eno – Enolase, Escherichia coli

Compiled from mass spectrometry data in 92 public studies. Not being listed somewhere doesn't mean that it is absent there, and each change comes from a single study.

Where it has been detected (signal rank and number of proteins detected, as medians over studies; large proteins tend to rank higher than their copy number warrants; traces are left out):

  adhered cells | rank 5 of 1000 (1 study)
  cultured cells (Escherichia coli with Eggerthella lenta) | rank 6 of 1300 (1 study)
  biofilm | rank 13 of 2100 (2 studies, 8 to 18)
  cultured cells | rank 19 of 1600 (71 studies, middle half 9 to 33)
  cultured cells (Escherichia coli with Escherichia virus T7) | rank 29 of 2700 (1 study)
  cultured cells (Escherichia coli with Escherichia phage hildybeyeler) | rank 35 of 2400 (1 study)
  cultured cells (Escherichia coli with Piromyces finnis) | rank 52 of 1600 (1 study)
  SNU-C5 cells (Homo sapiens with Escherichia coli) | rank 1100 of 9100 (1 study)

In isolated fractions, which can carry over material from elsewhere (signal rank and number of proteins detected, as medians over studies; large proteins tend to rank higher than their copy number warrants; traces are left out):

  culture medium (Escherichia phage lambda with Escherichia coli) | rank 5 of 1500 (1 study)
  cultured cells, biomineralized gold nanoparticles | rank 4 of 230 (1 study)
  cultured cells, cell surface | rank 13 of 700 (1 study)
  cultured cells, extracellular vesicles | rank 19 of 750 (1 study)
  cultured cells, soluble fraction | rank 38 of 2100 (1 study)
  cultured cells, Tris-soluble fraction | rank 30 of 830 (1 study)
  cultured cells, 20S particles | rank 36 of 1100 (1 study)
  cultured cells, OOPS interphase | rank 39 of 1100 (1 study)
  cultured cells, insoluble fraction | rank 52 of 1500 (4 studies, 41 to 59)
  cultured cells, 40S particles | rank 44 of 1000 (1 study)
  cultured cells, 30S ribosomal particles | rank 46 of 1000 (1 study)
  cultured cells, protein aggregates | rank 73 of 2400 (1 study)
  cultured cells, inclusion bodies | rank 56 of 1100 (1 study)
  cultured cells, membrane vesicles, gradient fraction 11 | rank 110 of 1900 (1 study)
  colony biofilm, outer membrane and extracellular matrix | rank 64 of 610 (1 study)
  cultured cells, 50S ribosomal particles | rank 77 of 860 (1 study)
  cultured cells, membrane vesicles | rank 110 of 1500 (1 study)
  cultured cells, membrane vesicles, gradient fraction 8 | rank 130 of 2000 (1 study)
  cultured cells, Tris/Triton X-100-soluble fraction | rank 85 of 820 (1 study)
  cultured cells, soluble high molecular weight fraction | rank 130 of 1800 (1 study)
  cultured cells, membrane vesicles, gradient fraction 10 | rank 100 of 1100 (1 study)
  cultured cells, ribosomes | rank 78 of 460 (2 studies, 67 to 88)
  cultured cells, membranes | rank 190 of 1600 (2 studies, 150 to 230)
  cultured cells, membrane vesicles, gradient fraction 7 | rank 210 of 2000 (1 study)
  cultured cells, membrane vesicles, gradient fraction 6 | rank 290 of 2000 (1 study)
  cultured cells, membrane vesicles, gradient fraction 3 | rank 290 of 1600 (1 study)
  cultured cells, membrane vesicles, gradient fraction 5 | rank 350 of 2000 (1 study)
  cultured cells, membrane vesicles, gradient fraction 4 | rank 390 of 2000 (1 study)

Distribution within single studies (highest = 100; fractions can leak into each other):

  fractions of cultured cells: membrane vesicles, gradient fraction 11 100, membrane vesicles 94, membrane vesicles, gradient fraction 8 93, membrane vesicles, gradient fraction 10 88, down to membrane vesicles, gradient fraction 5 43
  fractions of cultured cells: Tris-soluble fraction 100, Tris/Triton X-100-soluble fraction 74, Tris/SDS-soluble fraction 21

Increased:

  rpoB H526Y mutant vs wild type — Escherichia coli MG1655 cultures grown to mid-log phase — 1.8x (n=3)
  EPEC-0 infection (2 h) vs uninfected — human SNU-C5 colorectal cancer cells — 11x (n=2)
  EPEC-1 infection (2 h) vs uninfected — human SNU-C5 colorectal cancer cells — 47x (n=2)
  EPEC-2 infection (2 h) vs uninfected — human SNU-C5 colorectal cancer cells — 44x (n=2)
  EPEC-1 TirAA infection (2 h) vs uninfected — human SNU-C5 colorectal cancer cells — 63x (n=2)

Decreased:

  aerobic vs anaerobic growth, wild type — uropathogenic Escherichia coli CFT073 cells grown in MOPS glucose minimal medium — 2.3x (n=3)
  aerobic vs anaerobic growth, wild type — Escherichia coli K-12 MG1655 cells grown in MOPS glucose minimal medium — 1.9x (n=3)
  90 min outgrowth vs stationary phase (0 min) — Escherichia coli K-12 cells growing in LB — 1.9x (n=2)
  nitroxoline-resistant mutant M10 vs wild type — Escherichia coli ATCC 25922 grown to early stationary phase in Mueller-Hinton broth — 1.8x (n=4)

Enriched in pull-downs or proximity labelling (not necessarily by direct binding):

  DXPS-ABP 1 adduct pull-down vs biotin control — pull-downs from Escherichia coli MG1655 lysate with immobilized DXPS-ABP 1 adducts — 2.2x (n=3, technical repeats)

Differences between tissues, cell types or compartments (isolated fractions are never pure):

  Tris/SDS-soluble fraction vs Tris-soluble fraction — Escherichia coli K-12 MG1655 cells grown in LB to early stationary phase — 4.9x lower (n=3)
  outer membrane vesicles vs parent whole bacteria — Escherichia coli cultured cells — 1.5x lower (n=3)